== Zinc finger protein GLI1 (Gli1) in Mus musculus [P47806] ==

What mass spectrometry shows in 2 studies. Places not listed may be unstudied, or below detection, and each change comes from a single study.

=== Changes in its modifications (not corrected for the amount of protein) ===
- S1001 phosphorylation (P47806): 4OHT induction of cRAF-ErT2 (2 h) vs non-induced, both with DMSO [Erk1-knockout, Erk2-null mouse embryonic stem cells expressing analogue-sensitive Erk2 Q103A and inducible cRAF-ErT2]: 2.1x higher (n=3)
- S1001 phosphorylation (P47806): 1-NM-PP1 vs DMSO pretreatment, both with 4OHT induction [Erk1-knockout, Erk2-null mouse embryonic stem cells expressing analogue-sensitive Erk2 Q103A and inducible cRAF-ErT2]: 2.1x lower (n=3)
- S941 phosphorylation (P47806): cisplatin (5 µM, 4 h) vs untreated [mouse embryonic stem cells grown in SILAC medium]: 1.6x lower (n=6)
- S941 phosphorylation (P47806): etoposide (0.5 µM, 4 h) vs untreated [mouse embryonic stem cells grown in SILAC medium]: 2.2x lower (n=2)